== Phosphosite changes in human SU-DHL-4 lymphoma cells after added serum (rows 1–272 of 816) ==

SU-DHL-4 is a human diffuse large B-cell lymphoma line that grows in suspension. Unlike most lines in this collection, it was not serum-starved. Stimulated cultures received an extra 10% fetal bovine serum on top of their normal serum-containing medium for 10 minutes, and controls were left as they were. Lysates in boiling SDS were digested, enriched for phosphopeptides on Ti-IMAC beads and measured label-free by data-independent acquisition.

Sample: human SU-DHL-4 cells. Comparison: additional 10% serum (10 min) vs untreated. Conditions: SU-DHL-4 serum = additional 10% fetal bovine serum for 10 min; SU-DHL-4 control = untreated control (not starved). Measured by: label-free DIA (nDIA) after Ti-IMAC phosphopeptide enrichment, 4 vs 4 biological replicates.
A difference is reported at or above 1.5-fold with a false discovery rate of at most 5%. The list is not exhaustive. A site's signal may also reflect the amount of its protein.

Of 24852 phosphorylation sites compared, 554 were higher and 262 lower in “SU-DHL-4 serum” than in “SU-DHL-4 control”.

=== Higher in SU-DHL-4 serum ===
- LRCH4 S279 [O75427]	1100×
- KLF16 S226 [Q9BXK1]	590×
- PTMA T8 [P06454]	510×
- ARHGEF2 S121 [Q92974]	400×
- RPAP3 S480 [Q9H6T3]	300×
- MDC1 T378 [Q14676]	260×
- ZMYND8 S754 [Q9ULU4]	250×
- SCRIB S1606 [Q14160]	240×
- HNRNPA3 S370 [P51991]	240×
- EPRS1 S1122 [P07814]	210×
- MAP3K3 S175 [Q99759]	190×
- LSP1 S214 [P33241]	190×
- RABGAP1L S11 [Q5R372]	190×
- SP110 S148 [Q9HB58]	170×
- ZBTB21 S1003 [Q9ULJ3]	160×
- USP13 S630 [Q92995]	150×
- MEX3C T547 [Q5U5Q3]	150×
- MAP4 S99 [P27816]	140×
- EIF4EBP1 S85 [Q13541]	140×
- ELF4 Y546 [Q99607]	130×
- ACTB T202 [P60709]	130×
- ZNF800 S422 [Q2TB10]	130×
- RAB5B S205 [P61020]	100×
- PRPF3 S164 [O43395]	100×
- CDK12 T648 [Q9NYV4]	100×
- MARK2 S212 [Q7KZI7]	98×
- FOXM1 S290 [Q08050]	94×
- TASOR2 T2011 [Q5VWN6]	94×
- SYNJ1 S1049 [O43426]	89×
- MCM4 T7 [P33991]	89×
- GNL2 S234 [Q13823]	87×
- ARID4A S840 [P29374]	87×
- ASF1A T176 [Q9Y294]	86×
- VRK1 S376 [Q99986]	84×
- SPINDOC S251 [Q9BUA3]	83×
- SUZ12 S175 [Q15022]	83×
- LARP1 S324 [Q6PKG0]	82×
- NCOR1 S2025 [O75376]	80×
- TCF3 T355 [P15923]	77×
- BBLN S82 [Q9BUW7]	77×
- HDAC7 S405 [Q8WUI4]	72×
- SH3KBP1 S156 [Q96B97]	72×
- PRRC2A S1110 [P48634]	71×
- AVL9 S244 [Q8NBF6]	67×
- RASAL3 S224 [Q86YV0]	63×
- ATP6V0A2 S695 [Q9Y487]	63×
- SKA3 S317 [Q8IX90]	63×
- ABL2 S820 [P42684]	63×
- USP28 S248 [Q96RU2]	61×
- LRRC8A S199 [Q8IWT6]	58×
- RABEP2 S400 [Q9H5N1]	57×
- DHX9 S1032 [Q08211]	56×
- COL4A6 T686 [Q14031]	56×
- BEGAIN Y343 [Q9BUH8]	55×
- RASGRP1 S711 [O95267]	55×
- HIRIP3 S370 [Q9BW71]	54×
- VEZT S696 [Q9HBM0]	53×
- CPSF3 S482 [Q9UKF6]	51×
- ZC3H7A S316 [Q8IWR0]	50×
- MED14 S977 [O60244]	49×
- SMARCA4 S613 [P51532]	48×
- ACTBL2 Y295 [Q562R1]	47×
- ZNF407 S993 [Q9C0G0]	47×
- POGZ T435 [Q7Z3K3]	46×
- PLEKHA3 S289 [Q9HB20]	45×
- ZC3H4 T1232 [Q9UPT8]	45×
- DDX50 S464 [Q9BQ39]	44×
- LRRFIP2 T331 [Q9Y608]	44×
- PHF3 S680 [Q92576]	43×
- KIDINS220 S1329 [Q9ULH0]	43×
- IQGAP1 S1540 [P46940]	43×
- CDK13 S1357 [Q14004]	43×
- OFD1 T706 [O75665]	42×
- PDS5B S1176 [Q9NTI5]	42×
- RNASEH2C S102 [Q8TDP1]	42×
- AHNAK S4722 [Q09666]	41×
- RRP1B S392 [Q14684]	41×
- PMS2CL T183 [Q68D20]	40×
- TMEM179B S206 [Q7Z7N9]	40×
- TLN1 S405 [Q9Y490]	39×
- CIPC S233 [Q9C0C6]	37×
- TXLNA S148 [P40222]	36×
- DCP1A T430 [Q9NPI6]	36×
- BOD1L1 S2973 [Q8NFC6]	36×
- AKAP11 T1140 [Q9UKA4]	35×
- ZNF507 S166 [Q8TCN5]	35×
- ZNF609 S842 [O15014]	35×
- TCOF1 T173 [Q13428]	34×
- CNTRL S1475 [Q7Z7A1]	34×
- SLC26A2 S12 [P50443]	34×
- MBD6 T977 [Q96DN6]	33×
- ARFGEF2 S1514 [Q9Y6D5]	32×
- SH2D3A S201 [Q9BRG2]	31×
- OGA T9 [O60502]	31×
- KAT6A S448 [Q92794]	31×
- CABLES2 S126 [Q9BTV7]	31×
- AHNAK S3746 [Q09666]	31×
- NUP85 S617 [Q9BW27]	30×
- SCAF1 S670 [Q9H7N4]	30×
- MIDEAS S894 [Q6PJG2]	28×
- BAZ2B S1680 [Q9UIF8]	28×
- ZNF827 S483 [Q17R98]	28×
- MAGED2 S191 [Q9UNF1]	28×
- XRCC6 S237 [P12956]	27×
- SPINDOC S152 [Q9BUA3]	27×
- SLC44A2 Y686 [Q8IWA5]	26×
- ABCC1 Y920 [P33527]	25×
- NOL9 S487 [Q5SY16]	24×
- PITX1 S51 [P78337]	24×
- TRAPPC12 S78 [Q8WVT3]	24×
- ZC3H13 S1438 [Q5T200]	24×
- PRKDC S3432 [P78527]	23×
- C2CD3 S1874 [Q4AC94]	23×
- NRBP1 T441 [Q9UHY1]	23×
- AFF4 S224 [Q9UHB7]	22×
- FKBP15 S1164 [Q5T1M5]	21×
- TBK1 S511 [Q9UHD2]	21×
- ATP8A1 Y1135 [Q9Y2Q0]	21×
- TP53 S15 [P04637]	21×
- ARHGEF2 S941 [Q92974]	21×
- KIF1C S910 [O43896]	21×
- AHNAK S3092 [Q09666]	20×
- GCSAM S99 [Q8N6F7]	20×
- RGS14 S263 [O43566]	19×
- SETD1A T1167 [O15047]	19×
- MSN T235 [P26038]	18×
- TAF3 Y491 [Q5VWG9]	18×
- DDX18 T360 [Q9NVP1]	18×
- C11orf68 S53 [Q9H3H3]	17×
- MORC2 T864 [Q9Y6X9]	17×
- SCAF8 S73 [Q9UPN6]	17×
- CDK6 S222 [Q00534]	17×
- ZBTB2 S167 [Q8N680]	17×
- CEP350 S184 [Q5VT06]	17×
- RGPD2 S1268 [P0DJD1]	16×
- CNTROB S154 [Q8N137]	16×

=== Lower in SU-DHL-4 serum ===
- PRAG1 S800 [Q86YV5]	17000×
- EPB41L2 S715 [O43491]	1300×
- SAFB2 S11 [Q14151]	740×
- IARS1 S1049 [P41252]	440×
- RAD23A T94 [P54725]	380×
- FOXK1 T245 [P85037]	310×
- NCOR1 S1543 [O75376]	270×
- ANKRD17 T5 [O75179]	220×
- UBE4B S149 [O95155]	210×
- NEDD4L T302 [Q96PU5]	210×
- MED26 T310 [O95402]	200×
- NUP214 S1272 [P35658]	180×
- ARID1B S854 [Q8NFD5]	160×
- TRIM28 S17 [Q13263]	160×
- CYB5B S2 [O43169]	130×
- AKAP11 S1019 [Q9UKA4]	130×
- UBE4B S148 [O95155]	120×
- MACF1 S6967 [Q9UPN3]	120×
- POM121C S416 [A8CG34]	120×
- IKBKG S377 [Q9Y6K9]	110×
- ZZEF1 S1464 [O43149]	110×
- HIVEP3 S2354 [Q5T1R4]	110×
- PPM1B S93 [O75688]	100×
- CHD2 S1364 [O14647]	100×
- ZNF623 S71 [O75123]	97×
- CEP57 S55 [Q86XR8]	96×
- RASAL3 T9 [Q86YV0]	95×
- CDK12 S651 [Q9NYV4]	93×
- PUF60 T311 [Q9UHX1]	93×
- GTPBP1 Y75 [O00178]	91×
- CD2AP S554 [Q9Y5K6]	87×
- ZNF395 S468 [Q9H8N7]	83×
- ABL2 S1054 [P42684]	82×
- POLR1G T19 [O15446]	81×
- ZEB2 S356 [O60315]	81×
- KMT2B S570 [Q9UMN6]	78×
- UGDH T91 [O60701]	74×
- CHD4 T517 [Q14839]	72×
- RNF214 S501 [Q8ND24]	67×
- SRRM2 S1693 [Q9UQ35]	67×
- PDLIM2 S206 [Q96JY6]	67×
- CCDC9 S390 [Q9Y3X0]	66×
- CC2D1A T334 [Q6P1N0]	66×
- RIMS3 S297 [Q9UJD0]	63×
- SLC20A2 S385 [Q08357]	61×
- RBL2 S965 [Q08999]	56×
- INCENP T213 [Q9NQS7]	56×
- ZC3H12D S390 [A2A288]	53×
- ITPKB S65 [P27987]	51×
- GON4L S2097 [Q3T8J9]	51×
- SIPA1L1 S162 [O43166]	51×
- MDC1 T1485 [Q14676]	51×
- RASGRP1 S708 [O95267]	47×
- USP36 S464 [Q9P275]	46×
- BEGAIN S502 [Q9BUH8]	45×
- SRP72 S635 [O76094]	44×
- PLEKHG1 S492 [Q9ULL1]	44×
- FBRSL1 T989 [Q9HCM7]	43×
- AFF3 S1121 [P51826]	42×
- CCDC9 T389 [Q9Y3X0]	42×
- SUPT5H S797 [O00267]	42×
- NUP210 Y1855 [Q8TEM1]	41×
- AP1G1 S764 [O43747]	40×
- BIRC6 T4475 [Q9NR09]	40×
- HNRNPU T532 [Q00839]	39×
- BAIAP2L1 S331 [Q9UHR4]	39×
- NCAPH S87 [Q15003]	38×
- MAST3 S1091 [O60307]	38×
- CDK12 S154 [Q9NYV4]	38×
- HIVEP1 S1874 [P15822]	37×
- ATF7 T204 [P17544]	37×
- GSE1 S95 [Q14687]	36×
- THRAP3 Y228 [Q9Y2W1]	36×
- RBM12 S420 [Q9NTZ6]	36×
- TACC3 T216 [Q9Y6A5]	36×
- ACSL3 Y351 [O95573]	35×
- PAG1 T392 [Q9NWQ8]	35×
- CRTC1 T149 [Q6UUV9]	34×
- ZNF142 S1011 [P52746]	34×
- PDS5B S1087 [Q9NTI5]	33×
- MAP1B S2211 [P46821]	31×
- TRIM24 S664 [O15164]	31×
- BACH2 Y448 [Q9BYV9]	30×
- EP300 T1909 [Q09472]	30×
- SARNP S165 [P82979]	29×
- CCNK S11 [O75909]	29×
- SENP6 S9 [Q9GZR1]	28×
- PHC3 S115 [Q8NDX5]	28×
- RAB1B S75 [Q9H0U4]	27×
- MRNIP S193 [Q6NTE8]	26×
- SUZ12 S20 [Q15022]	26×
- DPYSL2 S542 [Q16555]	25×
- UNK S378 [Q9C0B0]	25×
- MAP7D1 T813 [Q3KQU3]	25×
- ZNF326 S212 [Q5BKZ1]	24×
- ZNF451 S281 [Q9Y4E5]	22×
- PTK2B S593 [Q14289]	21×
- CCDC88C T1315 [Q9P219]	21×
- PAIP1 S77 [Q9H074]	21×
- RPS6KC1 S664 [Q96S38]	19×
- ORAI1 S12 [Q96D31]	18×
- MBD3 S37 [O95983]	18×
- SEC16A Y1405 [O15027]	17×
- KRBA1 S182 [A5PL33]	17×
- NELFE S181 [P18615]	16×
- SRCAP S2787 [Q6ZRS2]	15×
- YAF2 S166 [Q8IY57]	14×
- ZNF281 S620 [Q9Y2X9]	14×
- ZPR1 S190 [O75312]	14×
- BCLAF1 S763 [Q9NYF8]	13×
- PRRC2C S1100 [Q9Y520]	13×
- RAPGEF5 S212 [Q92565]	13×
- MORC3 S503 [Q14149]	12×
- ATIC S112 [P31939]	12×
- ZNF800 S419 [Q2TB10]	12×
- FASN S445 [P49327]	12×
- RNF2 S99 [Q99496]	12×
- APC2 S2129 [O95996]	11×
- RAD50 S560 [Q92878]	10×
- HNRNPK S82 [P61978]	10×
- MLLT6 S261 [P55198]	9.5×
- UTP4 S470 [Q969X6]	9.4×
- DAB2IP S978 [Q5VWQ8]	9.3×
- PACS1 S28 [Q6VY07]	9.1×
- UBN1 S722 [Q9NPG3]	9×
- RAB7A T58 [P51149]	8.9×
- ZNF292 S1644 [O60281]	8.8×
- KRT18 S34 [P05783]	8.7×
- TRIO S1723 [O75962]	8.7×
- CAVIN1 S366 [Q6NZI2]	8.7×
- DLG1 T630 [Q12959]	8.7×
- BRCA1 T374 [P38398]	8.6×
- KMT2A S3057 [Q03164]	8.5×
- ACTR5 S76 [Q9H9F9]	8.5×
- APC S2000 [P25054]	8.3×
- NEDD9 S296 [Q14511]	8.2×

The sites that rise include EIF4EBP1 S85 on the mTORC1 target 4E-BP1 and LSP1 S214 on lymphocyte-specific protein 1. Because the controls were already in serum, this is the response to a second dose on top of ongoing stimulation, not to serum after starvation. The largest folds, such as the drop at PRAG1 S800, come from sites quantified in essentially one condition, so their size is not a measured ratio.